**narJ Respiratory nitrate reductase, delta subunit in Staphylococcus aureus**

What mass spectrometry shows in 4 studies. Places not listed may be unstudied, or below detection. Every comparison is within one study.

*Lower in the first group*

  pooled human serum (2 h) vs RPMI 1640 medium (2 h) [Staphylococcus aureus strain BPH2819 cultured cells]: 3.1× (n=6)
  crizotinib (0.5x MIC, 1 h) vs untreated [S. aureus Newman cultured in TSB]: 35× (n=3)
  6 µM L15 (5 h) vs DMSO [Staphylococcus aureus USA300 Lac (JE2) cells]: 5× (n=4)
  16 h vs 3 h of growth [cells of Staphylococcus aureus USA300 LAC grown in TSB]: 1.9× (n=4)